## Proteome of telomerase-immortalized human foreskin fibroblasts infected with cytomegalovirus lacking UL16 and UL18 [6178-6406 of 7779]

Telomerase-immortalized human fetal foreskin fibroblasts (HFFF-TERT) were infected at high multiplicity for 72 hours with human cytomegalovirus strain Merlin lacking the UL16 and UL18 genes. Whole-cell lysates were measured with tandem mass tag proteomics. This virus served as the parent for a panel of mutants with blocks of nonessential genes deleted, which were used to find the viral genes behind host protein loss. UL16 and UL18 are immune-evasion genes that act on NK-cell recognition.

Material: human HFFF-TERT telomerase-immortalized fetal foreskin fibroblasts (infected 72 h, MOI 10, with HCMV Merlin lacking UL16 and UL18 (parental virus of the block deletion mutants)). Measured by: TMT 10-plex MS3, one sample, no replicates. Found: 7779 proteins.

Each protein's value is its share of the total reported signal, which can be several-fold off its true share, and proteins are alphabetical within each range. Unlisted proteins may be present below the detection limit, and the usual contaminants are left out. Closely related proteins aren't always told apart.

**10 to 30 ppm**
- A8MVJ9 (Putative histone PARylation factor 1-like)
- ABHD17B (Alpha/beta hydrolase domain-containing protein 17B)
- ABLIM3 (Actin-binding LIM protein 3)
- ABRACL (Costars family protein ABRACL)
- ACTBL2 (Beta-actin-like protein 2)
- ADAMTSL4 (ADAMTS-like protein 4)
- ADCY9 (Adenylate cyclase type 9)
- AGAP3 (Arf-GAP with GTPase, ANK repeat and PH domain-containing protein 3)
- AJUBA (LIM domain-containing protein ajuba)
- AK5 (Adenylate kinase isoenzyme 5)
- AK6 (Adenylate kinase isoenzyme 6)
- AKNA (Microtubule organization protein AKNA)
- ALG8 (Dolichyl pyrophosphate Glc1Man9GlcNAc2 alpha-1,3-glucosyltransferase)
- AMIGO2 (Amphoterin-induced protein 2)
- AMN1 (Protein AMN1 homolog)
- APBB1 (Amyloid beta precursor protein binding family B member 1)
- ARHGAP26 (Rho GTPase-activating protein 26)
- ATF1 (Cyclic AMP-dependent transcription factor ATF-1)
- ATG101 (Autophagy-related protein 101)
- ATG4C (Cysteine protease ATG4C)
- ATP5MJ (ATP synthase F(0) complex subunit j, mitochondrial)
- BCL2L1 (Bcl-2-like protein 1)
- BDH1 (D-beta-hydroxybutyrate dehydrogenase, mitochondrial)
- BET1 (BET1 homolog)
- BMP4 (Bone morphogenetic protein 4)
- BOD1 (Biorientation of chromosomes in cell division protein 1)
- BOLA1 (BolA-like protein 1)
- BRSK1 (Serine/threonine-protein kinase BRSK1)
- C11orf96 (Uncharacterized protein C11orf96)
- C18orf32 (UPF0729 protein C18orf32)
- CACUL1 (CDK2-associated and cullin domain-containing protein 1)
- CAV2 (Caveolin-2)
- CCDC127 (Coiled-coil domain-containing protein 127)
- CCDC59 (Thyroid transcription factor 1-associated protein 26)
- CCDC97 (Coiled-coil domain-containing protein 97)
- CCND2 (G1/S-specific cyclin-D2)
- CCSER2 (Serine-rich coiled-coil domain-containing protein 2)
- CD248 (Endosialin)
- CDC20 (Cell division cycle protein 20 homolog)
- CDKN2C (Cyclin-dependent kinase 4 inhibitor C)
- CEP85 (Centrosomal protein of 85 kDa)
- CGRRF1 (Cell growth regulator with RING finger domain protein 1)
- CHAC1 (Glutathione-specific gamma-glutamylcyclotransferase 1)
- CHD7 (Chromodomain-helicase-DNA-binding protein 7)
- CHMP3 (Charged multivesicular body protein 3)
- CLIC2 (Chloride intracellular channel protein 2)
- CLPTM1L (Lipid scramblase CLPTM1L)
- CMTM6 (CKLF-like MARVEL transmembrane domain-containing protein 6)
- CNNM1 (Metal transporter CNNM1)
- COX15 (Heme A synthase COX15)
- CPEB3 (Cytoplasmic polyadenylation element-binding protein 3)
- CRACD (Capping protein-inhibiting regulator of actin dynamics)
- CREBRF (CREB3 regulatory factor)
- CRIM1 (Cysteine-rich motor neuron 1 protein)
- CTHRC1 (Collagen triple helix repeat-containing protein 1)
- CUEDC2 (CUE domain-containing protein 2)
- CYBRD1 (Plasma membrane ascorbate-dependent reductase CYBRD1)
- DHX34 (Probable ATP-dependent RNA helicase DHX34)
- DLG2 (Disks large homolog 2)
- DPY19L1 (Protein C-mannosyl-transferase DPY19L1)
- DUSP23 (Dual specificity protein phosphatase 23)
- E2F4 (Transcription factor E2F4)
- EEIG1 (Early estrogen-induced gene 1 protein)
- EEPD1 (Endonuclease/exonuclease/phosphatase family domain-containing protein 1)
- EFEMP2 (EGF-containing fibulin-like extracellular matrix protein 2)
- EFHD1 (EF-hand domain-containing protein D1)
- ELOVL1 (Very long chain fatty acid elongase 1)
- ERCC6L (DNA excision repair protein ERCC-6-like)
- ERN1 (Serine/threonine-protein kinase/endoribonuclease IRE1)
- F8A1 (40-kDa huntingtin-associated protein)
- FADS1 (Acyl-CoA (8-3)-desaturase)
- FAM193B (Protein FAM193B)
- FAM219A (Protein FAM219A)
- FAM98C (Protein FAM98C)
- FBXL2 (F-box/LRR-repeat protein 2)
- FBXO11 (F-box only protein 11)
- FBXO4 (F-box only protein 4)
- FCF1 (rRNA-processing protein FCF1 homolog)
- FHIP1A (FHF complex subunit HOOK-interacting protein 1A)
- FLT4 (Vascular endothelial growth factor receptor 3)
- FOXP4 (Forkhead box protein P4)
- GABARAP (Gamma-aminobutyric acid receptor-associated protein)
- GAMT (Guanidinoacetate N-methyltransferase)
- GARRE1 (Granule associated Rac and RHOG effector protein 1)
- GBA2 (Non-lysosomal glucosylceramidase)
- GORAB (RAB6-interacting golgin)
- GORASP1 (Golgi reassembly-stacking protein 1)
- GPBP1L1 (Vasculin-like protein 1)
- GRK6 (G protein-coupled receptor kinase 6)
- HAUS8 (HAUS augmin-like complex subunit 8)
- HPS6 (BLOC-2 complex member HPS6)
- HSDL1 (Inactive hydroxysteroid dehydrogenase-like protein 1)
- ICMT (Protein-S-isoprenylcysteine O-methyltransferase)
- IFT88 (Intraflagellar transport protein 88 homolog)
- IL1RAP (Interleukin-1 receptor accessory protein)
- IMPA2 (Inositol monophosphatase 2)
- INIP (SOSS complex subunit C)
- INPP5J (Phosphatidylinositol 4,5-bisphosphate 5-phosphatase A)
- ISG20L2 (Interferon-stimulated 20 kDa exonuclease-like 2)
- ITM2C (Integral membrane protein 2C)
- ITPRIPL2 (Inositol 1,4,5-trisphosphate receptor-interacting protein-like 2)
- JPH2 (Junctophilin-2)
- KDELR2 (ER lumen protein-retaining receptor 2)
- KIAA2013 (Uncharacterized protein KIAA2013)
- KIF14 (Kinesin-like protein KIF14)
- KIFAP3 (Kinesin-associated protein 3)
- KPNA5 (Importin subunit alpha-6)
- L2HGDH (L-2-hydroxyglutarate dehydrogenase, mitochondrial)
- LENG1 (Leukocyte receptor cluster member 1)
- LIPA (Lysosomal acid lipase/cholesteryl ester hydrolase)
- LPGAT1 (Acyl-CoA:lysophosphatidylglycerol acyltransferase 1)
- LRRC8A (Volume-regulated anion channel subunit LRRC8A)
- LRRC8E (Volume-regulated anion channel subunit LRRC8E)
- LYRM2 (LYR motif-containing protein 2)
- MAGEH1 (Melanoma-associated antigen H1)
- MALSU1 (Mitochondrial assembly of ribosomal large subunit protein 1)
- MAPK12 (Mitogen-activated protein kinase 12)
- MAPKAPK5 (MAP kinase-activated protein kinase 5)
- MASTL (Serine/threonine-protein kinase greatwall)
- MBIP (MAP3K12-binding inhibitory protein 1)
- MFHAS1 (Malignant fibrous histiocytoma-amplified sequence 1)
- MICOS13 (MICOS complex subunit MIC13)
- MICU3 (Calcium uptake protein 3, mitochondrial)
- MINDY2 (Ubiquitin carboxyl-terminal hydrolase MINDY-2)
- MIS18BP1 (Mis18-binding protein 1)
- MPG (DNA-3-methyladenine glycosylase)
- MPZL1 (Myelin protein zero-like protein 1)
- MRGBP (MRG/MORF4L-binding protein)
- MRS2 (Magnesium transporter MRS2 homolog, mitochondrial)
- MTFP1 (Mitochondrial fission process protein 1)
- N4BP2 (NEDD4-binding protein 2)
- NAA30 (N-alpha-acetyltransferase 30)
- NATD1 (Protein NATD1)
- NCKIPSD (NCK-interacting protein with SH3 domain)
- NDST1 (Bifunctional heparan sulfate N-deacetylase/N-sulfotransferase 1)
- NEDD4L (E3 ubiquitin-protein ligase NEDD4-like)
- NEK3 (Serine/threonine-protein kinase Nek3)
- NFYA (Nuclear transcription factor Y subunit alpha)
- NRP2 (Neuropilin-2)
- NUDT16 (U8 snoRNA-decapping enzyme)
- NUDT19 (Acyl-coenzyme A diphosphatase NUDT19)
- NUFIP1 (FMR1-interacting protein NUFIP1)
- OPHN1 (Oligophrenin-1)
- OSMR (Oncostatin-M-specific receptor subunit beta)
- OTUD6B (Deubiquitinase OTUD6B)
- PAIP2 (Polyadenylate-binding protein-interacting protein 2)
- PARL (Presenilin-associated rhomboid-like protein, mitochondrial)
- PARP2 (Poly [ADP-ribose] polymerase 2)
- PHKA2 (Phosphorylase b kinase regulatory subunit alpha, liver isoform)
- PLEKHA3 (Pleckstrin homology domain-containing family A member 3)
- PNKD (Probable thioesterase PNKD)
- PNPLA2 (Patatin-like phospholipase domain-containing protein 2)
- POC1B (POC1 centriolar protein homolog B)
- POLR2K (DNA-directed RNA polymerases I, II, and III subunit RPABC4)
- PPP1CC (Serine/threonine-protein phosphatase PP1-gamma catalytic subunit)
- PPP1R3D (Protein phosphatase 1 regulatory subunit 3D)
- PPP1R9A (Neurabin-1)
- PPP2CA (Serine/threonine-protein phosphatase 2A catalytic subunit alpha isoform)
- PRELID3B (PRELI domain containing protein 3B)
- PROSER2 (Proline and serine-rich protein 2)
- PTBP2 (Polypyrimidine tract-binding protein 2)
- PUSL1 (tRNA pseudouridine synthase-like 1)
- PYCARD (Apoptosis-associated speck-like protein containing a CARD)
- RAB27B (Ras-related protein Rab-27B)
- RAD17 (Cell cycle checkpoint protein RAD17)
- RAD54L2 (Helicase ARIP4)
- REST (RE1-silencing transcription factor)
- RETREG3 (Reticulophagy regulator 3)
- RGS19 (Regulator of G-protein signaling 19)
- RPP25L (Ribonuclease P protein subunit p25-like protein)
- RPS6KB2 (Ribosomal protein S6 kinase beta-2)
- S100A16 (Protein S100-A16)
- SALL1 (Sal-like protein 1)
- SAMD4B (Protein Smaug homolog 2)
- SAYSD1 (SAYSvFN domain-containing protein 1)
- SEC61G (Protein transport protein Sec61 subunit gamma)
- SENP7 (Sentrin-specific protease 7)
- SETMAR (Histone-lysine N-methyltransferase SETMAR)
- SFXN2 (Sideroflexin-2)
- SHOC2 (Leucine-rich repeat protein SHOC-2)
- SLC25A16 (Solute carrier family 25 member 16)
- SLC26A2 (Sulfate transporter)
- SLC30A6 (Zinc transporter 6)
- SLC35E1 (Solute carrier family 35 member E1)
- SLC5A6 (Sodium-dependent multivitamin transporter)
- SLIT1 (Slit homolog 1 protein)
- SLIT2 (Slit homolog 2 protein)
- SPCS1 (Signal peptidase complex subunit 1)
- SPOP (Speckle-type POZ protein)
- SSNA1 (Microtubule nucleation factor SSNA1)
- STARD5 (StAR-related lipid transfer protein 5)
- STARD9 (StAR-related lipid transfer protein 9)
- STAT5B (Signal transducer and activator of transcription 5B)
- STK25 (Serine/threonine-protein kinase 25)
- STK26 (Serine/threonine-protein kinase 26)
- SYN1 (Synapsin-1)
- TAF1C (TATA box-binding protein-associated factor RNA polymerase I subunit C)
- TAF7 (Transcription initiation factor TFIID subunit 7)
- TASP1 (Threonine aspartase 1)
- TDRP (Testis development-related protein)
- TIMM29 (Mitochondrial import inner membrane translocase subunit Tim29)
- TLL2 (Tolloid-like protein 2)
- TOR3A (Torsin-3A)
- TRAF7 (E3 ubiquitin-protein ligase TRAF7)
- TRIM23 (E3 ubiquitin-protein ligase TRIM23)
- TSC22D2 (TSC22 domain family protein 2)
- TSPYL2 (Testis-specific Y-encoded-like protein 2)
- UCK1 (Uridine-cytidine kinase 1)
- UL19 (Uncharacterized protein UL19) from Human cytomegalovirus
- UL4 (Envelope glycoprotein UL4) from Human cytomegalovirus
- US15 (Membrane protein US15) from Human cytomegalovirus
- USF1 (Upstream stimulatory factor 1)
- USP38 (Ubiquitin carboxyl-terminal hydrolase 38)
- USP53 (Ubiquitin carboxyl-terminal hydrolase 53)
- WASF3 (Actin-binding protein WASF3)
- WDR25 (WD repeat-containing protein 25)
- WDR83 (WD repeat domain-containing protein 83)
- WDTC1 (WD and tetratricopeptide repeats protein 1)
- XPNPEP3 (Xaa-Pro aminopeptidase 3)
- XXYLT1 (Xyloside xylosyltransferase 1)
- YIPF1 (Protein YIPF1)
- ZBTB11 (Zinc finger and BTB domain-containing protein 11)
- ZCCHC3 (Zinc finger CCHC domain-containing protein 3)
- ZER1 (Protein zer-1 homolog)
- ZFP91 (E3 ubiquitin-protein ligase ZFP91)
- ZKSCAN1 (Zinc finger protein with KRAB and SCAN domains 1)
- ZMYND11 (Zinc finger MYND domain-containing protein 11)
- ZNF106 (Zinc finger protein 106)
- ZNF35 (Zinc finger protein 35)